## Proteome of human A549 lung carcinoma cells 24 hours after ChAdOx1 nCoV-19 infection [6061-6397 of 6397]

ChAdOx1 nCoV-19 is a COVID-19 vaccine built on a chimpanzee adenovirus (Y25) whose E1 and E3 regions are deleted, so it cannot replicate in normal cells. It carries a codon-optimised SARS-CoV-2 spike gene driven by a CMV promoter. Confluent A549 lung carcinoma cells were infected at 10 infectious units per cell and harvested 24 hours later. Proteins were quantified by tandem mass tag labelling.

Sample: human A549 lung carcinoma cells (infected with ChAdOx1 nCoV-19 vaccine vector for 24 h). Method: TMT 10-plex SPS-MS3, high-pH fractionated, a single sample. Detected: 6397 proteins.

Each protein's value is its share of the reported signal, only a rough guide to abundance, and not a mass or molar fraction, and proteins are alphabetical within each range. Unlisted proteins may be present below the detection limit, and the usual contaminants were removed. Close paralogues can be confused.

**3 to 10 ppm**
  ADH1A, Alcohol dehydrogenase 1A
  ADH6, Alcohol dehydrogenase 6
  AGO3, Protein argonaute-3
  AKR1B15, Aldo-keto reductase family 1 member B15
  AMBRA1, Activating molecule in BECN1-regulated autophagy protein 1
  AMMECR1, Nuclear protein AMMECR1
  AP5S1, AP-5 complex subunit sigma-1
  APBB1IP, Amyloid beta A4 precursor protein-binding family B member 1-interacting protein
  ARHGAP11A, Rho GTPase-activating protein 11A
  ARHGAP24, Rho GTPase-activating protein 24
  ARHGAP39, Rho GTPase-activating protein 39
  ARHGEF17, Rho guanine nucleotide exchange factor 17
  ARID3A, AT-rich interactive domain-containing protein 3A
  ARL13B, ADP-ribosylation factor-like protein 13B
  AS3MT, Arsenite methyltransferase
  ATG13, Autophagy-related protein 13
  ATP1A4, Sodium/potassium-transporting ATPase subunit alpha-4
  ATP9B, Probable phospholipid-transporting ATPase IIB
  ATXN1L, Ataxin-1-like
  B4GALT5, Beta-1,4-galactosyltransferase 5
  BACH1, Transcription regulator protein BACH1
  BAHCC1, BAH and coiled-coil domain-containing protein 1
  BCL2L1, Bcl-2-like protein 1
  BEND3, BEN domain-containing protein 3
  BLTP2, Bridge-like lipid transfer protein family member 2
  BRD9, Bromodomain-containing protein 9
  BRDT, Bromodomain testis-specific protein
  BRWD1, Bromodomain and WD repeat-containing protein 1
  BRWD3, Bromodomain and WD repeat-containing protein 3
  C1orf122, Uncharacterized protein C1orf122
  CAPN8, Calpain-8
  CASP9, Caspase-9
  CCDC117, Coiled-coil domain-containing protein 117
  CCDC85C, Coiled-coil domain-containing protein 85C
  CCT6B, T-complex protein 1 subunit zeta-2
  CDA, Cytidine deaminase
  CDC42EP1, Cdc42 effector protein 1
  CENPP, Centromere protein P
  CEP89, Centrosomal protein of 89 kDa
  CHD6, Chromodomain-helicase-DNA-binding protein 6
  CHD7, Chromodomain-helicase-DNA-binding protein 7
  CNTNAP1, Contactin-associated protein 1
  COBL, Protein cordon-bleu
  COL3A1, Collagen alpha-1(III) chain
  CORO1A, Coronin-1A
  CPTP, Ceramide-1-phosphate transfer protein
  CSNK1E, Casein kinase I isoform epsilon
  CTNND1, Catenin delta-1
  CYTIP, Cytohesin-interacting protein
  DCUN1D2, DCN1-like protein 2
  DENND11, DENN domain-containing protein 11
  DESI2, Deubiquitinase DESI2
  DHRS13, Dehydrogenase/reductase SDR family member 13
  DMAC2L, ATP synthase subunit s, mitochondrial
  DNAH17, Dynein axonemal heavy chain 17
  DNAH9, Dynein axonemal heavy chain 9
  DNAJA4, DnaJ homolog subfamily A member 4
  DPY19L4, Probable C-mannosyltransferase DPY19L4
  DSC2, Desmocollin-2
  DTWD2, tRNA-uridine aminocarboxypropyltransferase 2
  DUSP22, Dual specificity protein phosphatase 22
  E2F3, Transcription factor E2F3
  EIF5A2, Eukaryotic translation initiation factor 5A-2
  EMC9, ER membrane protein complex subunit 9
  ENTPD6, Ectonucleoside triphosphate diphosphohydrolase 6
  ERICH1, Glutamate-rich protein 1
  ESS2, Splicing factor ESS-2 homolog
  FAM204A, Protein FAM204A
  FAM20C, Extracellular serine/threonine protein kinase FAM20C
  FAM219A, Protein FAM219A
  FANCB, Fanconi anemia group B protein
  FBLIM1, Filamin-binding LIM protein 1
  FBXL12, F-box/LRR-repeat protein 12
  FBXL8, F-box/LRR-repeat protein 8
  FBXO28, F-box only protein 28
  FMN1, Formin-1
  FRMD3, FERM domain-containing protein 3
  FYN, Tyrosine-protein kinase Fyn
  FYTTD1, UAP56-interacting factor
  GAB1, GRB2-associated-binding protein 1
  GBA2, Non-lysosomal glucosylceramidase
  GEN1, Flap endonuclease GEN homolog 1
  GJA1, Gap junction alpha-1 protein
  GMFG, Glia maturation factor gamma
  GMIP, GEM-interacting protein
  GNAL, Guanine nucleotide-binding protein G(olf) subunit alpha
  GORASP1, Golgi reassembly-stacking protein 1
  GPATCH2, G patch domain-containing protein 2
  GTF3C6, General transcription factor 3C polypeptide 6
  GTPBP2, GTP-binding protein 2
  HEMK2, Methyltransferase HEMK2
  HLA-E, HLA class I histocompatibility antigen, alpha chain E
  HMG20B, SWI/SNF-related matrix-associated actin-dependent regulator of chromatin subfamily E member 1-related
  HNRNPCL2, Heterogeneous nuclear ribonucleoprotein C-like 2
  HPDL, 4-hydroxyphenylpyruvate dioxygenase-like protein
  HSPA1L, Heat shock 70 kDa protein 1-like
  HYCC1, Hyccin
  IFT140, Intraflagellar transport protein 140 homolog
  ISG15, Ubiquitin-like protein ISG15
  JAK1, Tyrosine-protein kinase JAK1
  KAT6B, Histone acetyltransferase KAT6B
  KAZN, Kazrin
  KDM2B, Lysine-specific demethylase 2B
  KDM3A, Lysine-specific demethylase 3A
  KIF5A, Kinesin heavy chain isoform 5A
  KLF10, Krueppel-like factor 10
  LDHAL6A, L-lactate dehydrogenase A-like 6A
  LDHD, Probable D-lactate dehydrogenase, mitochondrial
  LPIN2, Phosphatidate phosphatase LPIN2
  LRIG1, Leucine-rich repeats and immunoglobulin-like domains protein 1
  LRRC1, Leucine-rich repeat-containing protein 1
  LRRC8E, Volume-regulated anion channel subunit LRRC8E
  LUZP2, Leucine zipper protein 2
  LYSMD1, LysM and putative peptidoglycan-binding domain-containing protein 1
  MAFF, Transcription factor MafF
  MAP3K3, Mitogen-activated protein kinase kinase kinase 3
  MAP4, Microtubule-associated protein 4
  MAP4K3, Mitogen-activated protein kinase kinase kinase kinase 3
  MARCHF7, E3 ubiquitin-protein ligase MARCHF7
  MBNL1, Muscleblind-like protein 1
  MBTPS2, Membrane-bound transcription factor site-2 protease
  METTL2A, tRNA N(3)-cytidine methyltransferase METTL2A
  MIS18A, Protein Mis18-alpha
  MLLT10, Protein AF-10
  MOCOS, Molybdenum cofactor sulfurase
  MORC4, MORC family CW-type zinc finger protein 4
  MTFR1L, Mitochondrial fission regulator 1-like
  MTHFR, Methylenetetrahydrofolate reductase (NADPH)
  MTMR3, Phosphatidylinositol-3,5-bisphosphate 3-phosphatase MTMR3
  MTRF1L, Peptide chain release factor 1-like, mitochondrial
  MTSS2, Protein MTSS 2
  MUS81, Structure-specific endonuclease subunit MUS81
  MYBL1, Myb-related protein A
  MYNN, Myoneurin
  MYO5B, Unconventional myosin-Vb
  MZT2A, Mitotic-spindle organizing protein 2A
  NAAA, N-acylethanolamine-hydrolyzing acid amidase
  NDRG4, Protein NDRG4
  NEK6, Serine/threonine-protein kinase Nek6
  NHLRC3, NHL repeat-containing protein 3
  NOP2, 28S rRNA (cytosine(4447)-C(5))-methyltransferase
  NTS, Neurotensin/neuromedin N
  NUSAP1, Nucleolar and spindle-associated protein 1
  OBSL1, Obscurin-like protein 1
  ODC1, Ornithine decarboxylase
  PCYOX1L, Prenylcysteine oxidase 1-like
  PDE1B, Dual specificity calcium/calmodulin-dependent 3',5'-cyclic nucleotide phosphodiesterase 1B
  PDZD11, PDZ domain-containing protein 11
  PEG10, Retrotransposon-derived protein PEG10
  PEX26, Peroxisome assembly protein 26
  PJA1, E3 ubiquitin-protein ligase Praja-1
  PKLR, Pyruvate kinase PKLR
  PLCB2, 1-phosphatidylinositol 4,5-bisphosphate phosphodiesterase beta-2
  PLPP3, Phospholipid phosphatase 3
  POLR3K, DNA-directed RNA polymerase III subunit RPC10
  PPP1CC, Serine/threonine-protein phosphatase PP1-gamma catalytic subunit
  PRKCQ, Protein kinase C theta type
  PTS, 6-pyruvoyl tetrahydrobiopterin synthase
  R3HCC1L, Coiled-coil domain-containing protein R3HCC1L
  RAB11FIP2, Rab11 family-interacting protein 2
  RAB27A, Ras-related protein Rab-27A
  RAC3, Ras-related C3 botulinum toxin substrate 3
  RAMAC, RNA guanine-N7 methyltransferase activating subunit
  RBIS, Ribosomal biogenesis factor
  RBM41, RNA-binding protein 41
  RBMXL1, RNA binding motif protein, X-linked-like-1
  RBPJ, Recombining binding protein suppressor of hairless
  RCHY1, RING finger and CHY zinc finger domain-containing protein 1
  REX1BD, Required for excision 1-B domain-containing protein
  RLIM, E3 ubiquitin-protein ligase RLIM
  RNASE4, Ribonuclease 4
  RNF135, E3 ubiquitin-protein ligase RNF135
  RPGRIP1L, Protein fantom
  RPS6KA6, Ribosomal protein S6 kinase alpha-6
  RSAD1, Radical S-adenosyl methionine domain-containing protein 1, mitochondrial
  RUNDC1, RUN domain-containing protein 1
  SASS6, Spindle assembly abnormal protein 6 homolog
  SBNO2, Protein strawberry notch homolog 2
  SCAPER, S phase cyclin A-associated protein in the endoplasmic reticulum
  SERPINB8, Serpin B8
  SH3PXD2A, SH3 and PX domain-containing protein 2A
  SHB, SH2 domain-containing adapter protein B
  SIPA1L2, Signal-induced proliferation-associated 1-like protein 2
  SIX5, Homeobox protein SIX5
  SLC12A6, Solute carrier family 12 member 6
  SLC25A21, Mitochondrial 2-oxodicarboxylate carrier
  SLC25A31, ADP/ATP translocase 4
  SLC35B1, Solute carrier family 35 member B1
  SLC35E1, Solute carrier family 35 member E1
  SLC45A1, Proton-associated sugar transporter A
  SLC67A1, Solute carrier family 67 member A1
  SLC7A7, Y+L amino acid transporter 1
  SNAPC1, snRNA-activating protein complex subunit 1
  SPATA18, Mitochondria-eating protein
  SPPL2A, Signal peptide peptidase-like 2A
  STK32B, Serine/threonine-protein kinase 32B
  STX1A, Syntaxin-1A
  STXBP5, Syntaxin-binding protein 5
  SUCO, SUN domain-containing ossification factor
  SVBP, Small vasohibin-binding protein
  SYNE3, Nesprin-3
  TBC1D10A, TBC1 domain family member 10A
  TBC1D2, TBC1 domain family member 2A
  TCF20, Transcription factor 20
  TEAD4, Transcriptional enhancer factor TEF-3
  TGFB1, Transforming growth factor beta-1 proprotein
  TICRR, Treslin
  TM7SF2, Delta(14)-sterol reductase TM7SF2
  TMBIM1, Protein lifeguard 3
  TMEM168, Transmembrane protein 168
  TMEM208, Transmembrane protein 208
  TMEM51, Transmembrane protein 51
  TNIK, TRAF2 and NCK-interacting protein kinase
  TRIM2, Tripartite motif-containing protein 2
  TRIM38, E3 ubiquitin-protein ligase TRIM38
  TSPAN31, Tetraspanin-31
  TTC3, E3 ubiquitin-protein ligase TTC3
  TWNK, Twinkle mtDNA helicase
  TXNDC11, Thioredoxin domain-containing protein 11
  UBE2E3, Ubiquitin-conjugating enzyme E2 E3
  UBE2Q2, Ubiquitin-conjugating enzyme E2 Q2
  UBN2, Ubinuclein-2
  UCK1, Uridine-cytidine kinase 1
  UMAD1, UBAP1-MVB12-associated (UMA)-domain containing protein 1
  USP46, Ubiquitin carboxyl-terminal hydrolase 46
  VPS37C, Vacuolar protein sorting-associated protein 37C
  VRK3, Serine/threonine-protein kinase VRK3
  WNK2, Serine/threonine-protein kinase WNK2
  WRAP73, WD repeat-containing protein WRAP73
  ZCCHC7, Zinc finger CCHC domain-containing protein 7
  ZDHHC17, Palmitoyltransferase ZDHHC17
  ZFP42, Zinc finger protein 42 homolog
  ZNF280D, Zinc finger protein 280D
  ZNF470, Zinc finger protein 470
  ZNF512B, Zinc finger protein 512B
  ZNF732, Zinc finger protein 732
  ZSCAN21, Zinc finger and SCAN domain-containing protein 21
  ZSCAN29, Zinc finger and SCAN domain-containing protein 29
  ZSWIM8, Zinc finger SWIM domain-containing protein 8

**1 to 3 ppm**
  ANKRD49, Ankyrin repeat domain-containing protein 49
  ARAP3, Arf-GAP with Rho-GAP domain, ANK repeat and PH domain-containing protein 3
  BAK1, Bcl-2 homologous antagonist/killer
  BTBD8, BTB/POZ domain-containing protein 8
  C2orf72, Uncharacterized protein C2orf72
  CAMSAP3, Calmodulin-regulated spectrin-associated protein 3
  CCDC88C, Protein Daple
  CLASP1, CLIP-associating protein 1
  CNNM1, Metal transporter CNNM1
  CPM, Carboxypeptidase M
  CPNE4, Copine-4
  CRTC1, CREB-regulated transcription coactivator 1
  CTSF, Cathepsin F
  DAB2IP, Disabled homolog 2-interacting protein
  DCLK2, Serine/threonine-protein kinase DCLK2
  DGKD, Diacylglycerol kinase delta
  DLG2, Disks large homolog 2
  DNAH5, Dynein axonemal heavy chain 5
  DNAJB2, DnaJ homolog subfamily B member 2
  EEIG2, EEIG family member 2
  EME1, Structure-specific endonuclease subunit EME1
  EXTL3, Exostosin-like 3
  FAAP100, Fanconi anemia core complex-associated protein 100
  FCSK, L-fucose kinase
  FRAS1, Extracellular matrix organizing protein FRAS1
  FZD2, Frizzled-2
  GAL3ST1, Galactosylceramide sulfotransferase
  GALNT12, Polypeptide N-acetylgalactosaminyltransferase 12
  GALNT13, Polypeptide N-acetylgalactosaminyltransferase 13
  GPRASP3, G protein-coupled receptor associated sorting protein 3
  HECW1, E3 ubiquitin-protein ligase HECW1
  ISG20, Interferon-stimulated gene 20 kDa protein
  JUNB, Transcription factor JunB
  KALRN, Kalirin
  KDM5A, Lysine-specific demethylase 5A
  KIAA0930, Uncharacterized protein KIAA0930
  LAMA2, Laminin subunit alpha-2
  LYRM4, LYR motif-containing protein 4
  MAN2A2, Alpha-mannosidase 2x
  MAP4K2, Mitogen-activated protein kinase kinase kinase kinase 2
  MBTPS1, Membrane-bound transcription factor site-1 protease
  MEGF8, Multiple epidermal growth factor-like domains protein 8
  MT1E, Metallothionein-1E
  MTFR2, Mitochondrial fission regulator 2
  NIBAN1, Protein Niban 1
  NRM, Nurim
  ORMDL3, ORM1-like protein 3
  OTUD4, OTU domain-containing protein 4
  PANK3, Pantothenate kinase 3
  PARD3B, Partitioning defective 3 homolog B
  PIP4P2, Type 2 phosphatidylinositol 4,5-bisphosphate 4-phosphatase
  PLCL2, Inactive phospholipase C-like protein 2
  PLEKHM1, Pleckstrin homology domain-containing family M member 1
  PPM1H, Protein phosphatase 1H
  PRKAB2, 5'-AMP-activated protein kinase subunit beta-2
  PRRC2C, Protein PRRC2C
  PSMC3IP, Homologous-pairing protein 2 homolog
  QPRT, Nicotinate-nucleotide pyrophosphorylase [carboxylating]
  RAB29, Ras-related protein Rab-7L1
  RBPMS2, RNA-binding protein with multiple splicing 2
  RGPD2, RANBP2-like and GRIP domain-containing protein 2
  RNPC3, RNA-binding region-containing protein 3
  RPGR, X-linked retinitis pigmentosa GTPase regulator
  RPS6KA5, Ribosomal protein S6 kinase alpha-5
  SAP30, Histone deacetylase complex subunit SAP30
  SEC22A, Vesicle-trafficking protein SEC22a
  SEMA4G, Semaphorin-4G
  SENP2, Sentrin-specific protease 2
  SGO2, Shugoshin 2
  SKA2, Spindle and kinetochore-associated protein 2
  SLC27A1, Long-chain fatty acid transport protein 1
  SLC38A9, Neutral amino acid transporter 9
  SNTB1, Beta-1-syntrophin
  SNX19, Sorting nexin-19
  SPIRE1, Protein spire homolog 1
  STAT4, Signal transducer and activator of transcription 4
  TBC1D22A, TBC1 domain family member 22A
  TCHP, Trichoplein keratin filament-binding protein
  TOPAZ1, Protein TOPAZ1
  TRPM7, Transient receptor potential cation channel subfamily M member 7
  TTC21B, Tetratricopeptide repeat protein 21B
  TUB, Tubby protein homolog
  UBL3, Ubiquitin-like protein 3
  USP30, Ubiquitin carboxyl-terminal hydrolase 30
  ZDHHC6, Palmitoyltransferase ZDHHC6
  ZNF286A, Zinc finger protein 286A
  ZNF300, Zinc finger protein 300
  ZNF695, Zinc finger protein 695
  ZNF740, Zinc finger protein 740

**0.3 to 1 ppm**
  ANPEP, Aminopeptidase N
  ARL6IP4, ADP-ribosylation factor-like protein 6-interacting protein 4
  CFAP44, Cilia- and flagella-associated protein 44
  CMTM7, CKLF-like MARVEL transmembrane domain-containing protein 7
  IQCJ-SCHIP1, IQCJ-SCHIP1 readthrough transcript protein
  LATS2, Serine/threonine-protein kinase LATS2
  PRODH2, Hydroxyproline dehydrogenase
  RFX7, DNA-binding protein RFX7
  ZC3H10, Zinc finger CCCH domain-containing protein 10